## Protein composition of deer horn glue (Lu Jiao Jiao), a boiled and freeze-dried deer antler preparation [1-214 of 428]

Deer horn glue is a traditional Chinese medicine made by crushing deer antler slices, boiling them in water in two 3-hour rounds, then concentrating and freeze-drying the combined decoction. Antler is a fast-growing bone tissue that forms through a cartilage stage and has a rich blood supply. Here proteins were extracted from the glue powder, digested with trypsin and identified against a database of deer-family protein sequences. The deer species of the starting antler was not authenticated.

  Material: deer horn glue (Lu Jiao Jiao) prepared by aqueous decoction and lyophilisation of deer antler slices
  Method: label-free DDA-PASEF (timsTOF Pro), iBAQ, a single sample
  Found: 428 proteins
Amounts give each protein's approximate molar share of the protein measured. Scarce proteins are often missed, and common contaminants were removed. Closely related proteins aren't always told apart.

1. Hemoglobin subunit alpha (HBA) from Rangifer tarandus: 17%
2. Adult beta-globin (A0A212DIY7) from Cervus: 14%
3. Apolipoprotein A-I (Celaphus_00008946) from Cervus: 7%
4. Albumin (X2GM95) from Cervus: 4.7%
5. Fibrillar collagen NC1 domain-containing protein (FD755_020777) from Muntiacus reevesi: 3.2%
6. Vimentin (FD755_006155) from Muntiacus reevesi: 2.6%
7. Ig-like domain-containing protein (Celaphus_00017129) from Cervus: 2.2%
8. Thymosin beta (FD755_005406) from Muntiacus reevesi: 2.1%
9. Adult beta-globin (A0A220IGA2) from Przewalskium albirostris: 2%
10. Fibrillar collagen NC1 domain-containing protein (FD755_012710) from Muntiacus reevesi: 1.9%
11. Lumican (Celaphus_00011367) from Cervus: 1.9%
12. Ig-like domain-containing protein (Celaphus_00000095) from Cervus: 1.8%
13. Protein S100 (Celaphus_00001992) from Cervus: 1.6%
14. Histone H2B (FD755_001455) from Muntiacus reevesi: 1.5%
15. Large ribosomal subunit protein P2 (FD755_011235) from Muntiacus reevesi: 1.4%
16. EF-hand domain-containing protein (FD755_014061) from Muntiacus reevesi: 1.3%
17. Tropomyosin alpha-1 chain (FD755_013925) from Muntiacus reevesi: 1.2%
18. Ubiquitin-ribosomal protein eS31 fusion protein (FD755_008600) from Muntiacus reevesi: 1.1%
19. Apolipoprotein A-II (FD755_000106) from Muntiacus reevesi: 1.1%
20. Actin, cytoplasmic 1 (FD755_006169) from Muntiacus reevesi: 0.99%
21. Serpin domain-containing protein (Celaphus_00015504) from Cervus: 0.98%
22. ORM1 (Celaphus_00016902) from Cervus: 0.98%
23. Histone H2A (G4228_020210) from Cervus: 0.87%
24. Aggrecan core protein (Celaphus_00015196) from Cervus: 0.84%
25. Collagen alpha-1(XII) chain (FD755_021615) from Muntiacus reevesi: 0.79%
26. Transthyretin (Celaphus_00017633) from Cervus: 0.75%
27. Galectin (gal1) from Cervus: 0.74%
28. Fibromodulin (FD755_011379) from Muntiacus reevesi: 0.72%
29. Decorin (DCN) from Cervus: 0.68%
30. EF-hand domain-containing protein (FD755_003525) from Muntiacus reevesi: 0.57%
31. Apolipoprotein A-I (FD755_024706) from Muntiacus reevesi: 0.57%
32. Alpha-2-HS-glycoprotein (Celaphus_00012581) from Cervus: 0.56%
33. Biglycan (Celaphus_00009647) from Cervus: 0.52%
34. Collagen type II alpha 1 chain (FD755_009704) from Muntiacus reevesi: 0.48%
35. Hyaluronan and proteoglycan link protein 1 (FD755_002402) from Muntiacus reevesi: 0.47%
36. Acyl-CoA-binding protein (Celaphus_00015946) from Cervus: 0.46%
37. EF-hand domain-containing protein (Celaphus_00011722) from Cervus: 0.42%
38. Ig-like domain-containing protein (Celaphus_00017128) from Cervus: 0.41%
39. Serpin domain-containing protein (G4228_019983) from Cervus: 0.37%
40. Albumin (Celaphus_00017423) from Cervus: 0.34%
41. Peptidyl-prolyl cis-trans isomerase (FD755_008399) from Muntiacus reevesi: 0.34%
42. EF-hand domain-containing protein (FD755_009517) from Muntiacus reevesi: 0.34%
43. A1BG (Celaphus_00004945) from Cervus: 0.31%
44. Small ribosomal subunit protein eS28 (FD755_000539) from Muntiacus reevesi: 0.31%
45. VWFA domain-containing protein (Celaphus_00012837) from Cervus: 0.3%
46. Chondroadherin (FD755_020775) from Muntiacus reevesi: 0.3%
47. Serpin H1 (FD755_017046) from Muntiacus reevesi: 0.28%
48. Large ribosomal subunit protein P1 (Celaphus_00006572) from Cervus: 0.28%
49. Calumenin (Celaphus_00012231) from Cervus: 0.24%
50. Tubulin beta chain (FD755_022125) from Muntiacus reevesi: 0.24%
51. Heat shock protein beta-1 (FD755_004730) from Muntiacus reevesi: 0.22%
52. Glyceraldehyde-3-phosphate dehydrogenase (FD755_021885) from Muntiacus reevesi: 0.21%
53. Protein S100 (Celaphus_00001984) from Cervus: 0.21%
54. Elongation factor 1-beta (FD755_007238) from Muntiacus reevesi: 0.2%
55. FETUB (Celaphus_00012582) from Muntiacus reevesi: 0.2%
56. SPARC (Celaphus_00003773) from Cervus: 0.2%
57. Superoxide dismutase [Cu-Zn] (SOD1) from Cervus: 0.2%
58. Thymosin beta (FD755_008284) from Muntiacus reevesi: 0.2%
59. Protein S100 (FD755_001700) from Muntiacus reevesi: 0.19%
60. Ubiquitin-like domain-containing protein (FD755_011306) from Muntiacus reevesi: 0.19%
61. Apolipoprotein A-IV (FD755_017230) from Muntiacus reevesi: 0.19%
62. Tenascin N (FD755_011334) from Muntiacus reevesi: 0.19%
63. Apolipoprotein C-III (FD755_024772) from Muntiacus reevesi: 0.18%
64. Tropomyosin beta chain (Celaphus_00018420) from Cervus: 0.18%
65. Tenascin (FD755_014797) from Muntiacus reevesi: 0.17%
66. Tropomyosin alpha-3 chain (FD755_007448) from Muntiacus reevesi: 0.17%
67. H15 domain-containing protein (FD755_022693) from Muntiacus reevesi: 0.17%
68. Tropomyosin alpha-4 chain (FD755_011435) from Muntiacus reevesi: 0.17%
69. Elongation factor 1-alpha (FD755_013775) from Muntiacus reevesi: 0.16%
70. Ig-like domain-containing protein (G4228_020416) from Cervus: 0.16%
71. Serotransferrin (FD755_014162) from Muntiacus reevesi: 0.15%
72. Protein disulfide-isomerase (Celaphus_00001510) from Cervus: 0.15%
73. 10 kDa heat shock protein, mitochondrial (FD755_002192) from Muntiacus reevesi: 0.15%
74. Cartilage oligomeric matrix protein (FD755_002357) from Muntiacus reevesi: 0.14%
75. Ig-like domain-containing protein (FD755_024303) from Muntiacus reevesi: 0.14%
76. LRRNT domain-containing protein (FD755_011123) from Muntiacus reevesi: 0.14%
77. 78 kDa glucose-regulated protein (FD755_006984) from Muntiacus reevesi: 0.13%
78. Cytoskeleton-associated protein 4 (Celaphus_00011819) from Cervus: 0.13%
79. RRM domain-containing protein (FD755_015897) from Muntiacus reevesi: 0.13%
80. Protein disulfide-isomerase (Celaphus_00015467) from Cervus: 0.13%
81. Actin, alpha cardiac muscle 1 (Celaphus_00006415) from Cervus: 0.12%
82. SH3 domain-binding glutamic acid-rich-like protein 3 (Celaphus_00014819) from Cervus: 0.12%
83. Thioredoxin domain-containing protein (FD755_022384) from Muntiacus reevesi: 0.12%
84. Apolipoprotein A-IV (Celaphus_00008943) from Cervus: 0.11%
85. C1q domain-containing protein (Celaphus_00014154) from Cervus: 0.11%
86. VWFA domain-containing protein (Celaphus_00002806) from Cervus: 0.11%
87. Ribosome receptor lysine/proline rich domain-containing protein (Celaphus_00007572) from Cervus: 0.11%
88. Fibrinogen alpha chain (Celaphus_00000577) from Cervus: 0.11%
89. C1q domain-containing protein (Celaphus_00014155) from Cervus: 0.11%
90. Nucleobindin-1 (Celaphus_00004706) from Cervus: 0.11%
91. Tubulin alpha chain (FD755_007473) from Muntiacus reevesi: 0.11%
92. Myosin-9 (FD755_002380) from Muntiacus reevesi: 0.11%
93. EF-hand domain-containing protein (FD755_007168) from Muntiacus reevesi: 0.1%
94. Periostin (FD755_015761) from Cervus: 0.098%
95. 40S ribosomal protein S21 (Celaphus_00007763) from Cervus: 0.097%
96. Thrombospondin-like N-terminal domain-containing protein (Celaphus_00018733) from Cervus: 0.097%
97. Fibronectin (Celaphus_00015077) from Cervus: 0.097%
98. Chloride intracellular channel protein (FD755_022442) from Muntiacus reevesi: 0.097%
99. Pyruvate kinase (FD755_013627) from Muntiacus reevesi: 0.09%
100. CSTB (Celaphus_00012846) from Cervus: 0.088%
101. H15 domain-containing protein (FD755_022194) from Muntiacus reevesi: 0.083%
102. ATP synthase subunit beta (FD755_009777) from Muntiacus reevesi: 0.082%
103. COL9A2 (Celaphus_00002694) from Cervus: 0.082%
104. Uncharacterized protein (Celaphus_00011140) from Cervus: 0.081%
105. Clathrin light chain (FD755_014393) from Muntiacus reevesi: 0.079%
106. VWFA domain-containing protein (FD755_014324) from Muntiacus reevesi: 0.076%
107. Annexin A2 (ANXA2) from Cervus: 0.075%
108. Fibrillar collagen NC1 domain-containing protein (FD755_022563) from Muntiacus reevesi: 0.075%
109. Y-box-binding protein 1 (Celaphus_00002669) from Cervus: 0.074%
110. Cofilin-1 (FD755_011151) from Muntiacus reevesi: 0.073%
111. Mimecan (Celaphus_00017025) from Cervus: 0.071%
112. Alkaline phosphatase (Celaphus_00014740) from Cervus: 0.07%
113. EF-hand domain-containing protein (FD755_017503) from Muntiacus reevesi: 0.069%
114. Fibrillar collagen NC1 domain-containing protein (FD755_009115) from Muntiacus reevesi: 0.069%
115. Serpin domain-containing protein (FD755_019002) from Muntiacus reevesi: 0.068%
116. CLEC3B (Celaphus_00010625) from Cervus: 0.068%
117. Elongation factor 1-delta (FD755_016452) from Muntiacus reevesi: 0.067%
118. Histone H4 (FD755_003336) from Muntiacus reevesi: 0.065%
119. COL12A1 (Celaphus_00018750) from Cervus: 0.064%
120. Nucleophosmin (Celaphus_00012422) from Muntiacus reevesi: 0.063%
121. Protein AMBP (FD755_014848) from Muntiacus reevesi: 0.063%
122. LRRNT domain-containing protein (FD755_015216) from Muntiacus reevesi: 0.061%
123. Thioredoxin (Celaphus_00016942) from Muntiacus reevesi: 0.061%
124. Phosphoglycerate kinase (Celaphus_00009819) from Cervus: 0.061%
125. phosphopyruvate hydratase (FD755_011268) from Muntiacus reevesi: 0.059%
126. Lamin (FD755_002171) from Muntiacus reevesi: 0.058%
127. Joining chain of multimeric IgA and IgM (FD755_022864) from Muntiacus reevesi: 0.058%
128. Small ribosomal subunit protein uS10 (FD755_016571) from Muntiacus reevesi: 0.056%
129. Peroxiredoxin-2 (FD755_002660) from Muntiacus reevesi: 0.055%
130. Tropomyosin alpha-3 chain (FD755_002772) from Muntiacus reevesi: 0.054%
131. EF-hand domain-containing protein (FD755_017643) from Muntiacus reevesi: 0.054%
132. Calreticulin (FD755_000028) from Muntiacus reevesi: 0.054%
133. VWFA domain-containing protein (FD755_014054) from Muntiacus reevesi: 0.054%
134. VWFA domain-containing protein (FD755_003455) from Muntiacus reevesi: 0.054%
135. Creatine kinase B-type (FD755_018936) from Muntiacus reevesi: 0.054%
136. PDZ domain-containing protein (Celaphus_00013389) from Cervus: 0.054%
137. Stathmin (FD755_008338) from Muntiacus reevesi: 0.053%
138. Triosephosphate isomerase (FD755_002566) from Muntiacus reevesi: 0.052%
139. Translationally-controlled tumor protein (FD755_021544) from Muntiacus reevesi: 0.051%
140. peptidylprolyl isomerase (Celaphus_00001328) from Muntiacus reevesi: 0.051%
141. Heterogeneous nuclear ribonucleoproteins A2/B1 (FD755_012340) from Muntiacus reevesi: 0.049%
142. Profilin (FD755_021032) from Muntiacus reevesi: 0.048%
143. Vitamin D-binding protein (FD755_022860) from Muntiacus reevesi: 0.048%
144. F-actin-capping protein subunit alpha (Celaphus_00002179) from Cervus: 0.048%
145. Fibrinogen gamma chain (Celaphus_00000578) from Cervus: 0.048%
146. Gelsolin (FD755_015259) from Muntiacus reevesi: 0.048%
147. Peptidyl-prolyl cis-trans isomerase (FD755_013277) from Muntiacus reevesi: 0.048%
148. Saposin B-type domain-containing protein (FD755_009658) from Muntiacus reevesi: 0.047%
149. L-lactate dehydrogenase (FD755_022010) from Muntiacus reevesi: 0.047%
150. Annexin (FD755_019746) from Muntiacus reevesi: 0.046%
151. Enhancer of rudimentary homolog (FD755_014072) from Muntiacus reevesi: 0.046%
152. Heat shock cognate 71 kDa protein (FD755_017751) from Muntiacus reevesi: 0.046%
153. CutA divalent cation tolerance homolog (FD755_022350) from Muntiacus reevesi: 0.045%
154. Serpin domain-containing protein (FD755_021284) from Muntiacus reevesi: 0.045%
155. TNC (Celaphus_00016894) from Cervus: 0.045%
156. Cytochrome c oxidase subunit 5B, mitochondrial (FD755_020035) from Muntiacus reevesi: 0.044%
157. Glucosidase 2 subunit beta (Celaphus_00003207) from Cervus: 0.043%
158. HBA (Celaphus_00006696) from Cervus: 0.043%
159. Cytochrome c oxidase subunit 5A, mitochondrial (Celaphus_00015353) from Cervus: 0.042%
160. Ig-like domain-containing protein (FD755_004150) from Muntiacus reevesi: 0.042%
161. Histidine-rich glycoprotein (Celaphus_00012584) from Cervus: 0.041%
162. Nucleophosmin (FD755_007566) from Muntiacus reevesi: 0.04%
163. Ig-like domain-containing protein (G4228_020241) from Cervus: 0.04%
164. SHSP domain-containing protein (FD755_003871) from Muntiacus reevesi: 0.039%
165. ATP synthase subunit alpha (FD755_009525) from Muntiacus reevesi: 0.039%
166. V-type proton ATPase subunit G (FD755_016000) from Muntiacus reevesi: 0.038%
167. Transgelin (Celaphus_00001829) from Cervus: 0.038%
168. Antithrombin-III (FD755_011465) from Cervus: 0.038%
169. Large ribosomal subunit protein eL31 (Celaphus_00005811) from Cervus: 0.038%
170. Caldesmon (FD755_012716) from Muntiacus reevesi: 0.037%
171. RRM domain-containing protein (FD755_022846) from Muntiacus reevesi: 0.037%
172. Collagen alpha-1(X) chain (COL10A1) from Cervus: 0.037%
173. Hemopexin (FD755_017080) from Muntiacus reevesi: 0.037%
174. Protein disulfide-isomerase A6 (Celaphus_00005296) from Cervus: 0.037%
175. FGB (Celaphus_00000576) from Muntiacus reevesi: 0.036%
176. Annexin (FD755_003749) from Muntiacus reevesi: 0.036%
177. Barrier-to-autointegration factor (FD755_011191) from Muntiacus reevesi: 0.035%
178. Rho GDP-dissociation inhibitor 1 (Celaphus_00001509) from Cervus: 0.035%
179. Tartrate-resistant acid phosphatase type 5 (FD755_001433) from Muntiacus reevesi: 0.035%
180. Roadblock/LAMTOR2 domain-containing protein (Celaphus_00007909) from Muntiacus reevesi: 0.035%
181. Small ribosomal subunit protein uS13 (FD755_022135) from Muntiacus reevesi: 0.035%
182. Transforming growth factor-beta-induced protein ig-h3 (FD755_001274) from Muntiacus reevesi: 0.035%
183. Glutaredoxin-1 (FD755_003227) from Muntiacus reevesi: 0.034%
184. FUS (Celaphus_00007132) from Cervus: 0.034%
185. Moesin (FD755_016158) from Muntiacus reevesi: 0.032%
186. Pulmonary surfactant-associated protein B (Celaphus_00008265) from Cervus: 0.032%
187. Phosphoglycerate mutase (Celaphus_00008550) from Cervus: 0.032%
188. Nucleolin (FD755_008121) from Muntiacus reevesi: 0.031%
189. Uncharacterized protein (Celaphus_00014894) from Cervus: 0.031%
190. Thrombospondin-1 (Celaphus_00006427) from Cervus: 0.03%
191. Dihydropyrimidinase-related protein 2 (Celaphus_00017112) from Cervus: 0.03%
192. RRM domain-containing protein (FD755_022113) from Muntiacus reevesi: 0.03%
193. RRM domain-containing protein (FD755_002189) from Muntiacus reevesi: 0.03%
194. RRM domain-containing protein (FD755_021158) from Muntiacus reevesi: 0.03%
195. Heterogeneous nuclear ribonucleoprotein K (FD755_014865) from Muntiacus reevesi: 0.028%
196. 14-3-3 protein zeta/delta (Celaphus_00016401) from Cervus: 0.027%
197. Annexin (FD755_019971) from Muntiacus reevesi: 0.027%
198. SERPINA3-5 (Celaphus_00015510) from Cervus: 0.027%
199. Phosphatidylethanolamine-binding protein 1 (FD755_017896) from Muntiacus reevesi: 0.027%
200. Cystatin kininogen-type domain-containing protein (FD755_014373) from Muntiacus reevesi: 0.027%
201. Tubulin beta chain (FD755_023662) from Muntiacus reevesi: 0.026%
202. Peroxiredoxin-1 (FD755_002983) from Muntiacus reevesi: 0.026%
203. Membrane-associated progesterone receptor component 1 (FD755_016231) from Muntiacus reevesi: 0.026%
204. Transcription factor BTF3 (FD755_018737) from Muntiacus reevesi: 0.026%
205. RRM domain-containing protein (FD755_004544) from Muntiacus reevesi: 0.025%
206. Phosphoglycerate kinase (FD755_024852) from Muntiacus reevesi: 0.025%
207. 14-3-3 domain-containing protein (FD755_009005) from Muntiacus reevesi: 0.025%
208. EF-hand domain-containing protein (FD755_019167) from Muntiacus reevesi: 0.025%
209. SMB domain-containing protein (FD755_020848) from Muntiacus reevesi: 0.024%
210. IF rod domain-containing protein (FD755_021356) from Muntiacus reevesi: 0.023%
211. Selenoprotein M (FD755_018070) from Muntiacus reevesi: 0.023%
212. Collagen alpha-1(VII) chain (FD755_010472) from Muntiacus reevesi: 0.022%
213. Complement component 1 Q subcomponent-binding protein, mitochondrial (FD755_020580) from Muntiacus reevesi: 0.022%
214. Eukaryotic translation initiation factor 5A (Celaphus_00000952) from Cervus: 0.022%

Blood proteins lead the list, with haemoglobin alpha and beta chains, apolipoprotein A-I and albumin at the top, which fits the heavily vascularised antler. Cartilage and connective-tissue matrix proteins are also prominent, including aggrecan, hyaluronan and proteoglycan link protein 1, type II and type XII collagen, chondroadherin, and the small leucine-rich proteoglycans lumican, fibromodulin, decorin and biglycan. Many matches are to muntjac rather than Cervus sequences, which reflects how the search database was built rather than the animal's species, and hours of boiling likely leave behind mainly soluble, heat-stable proteins and fragments.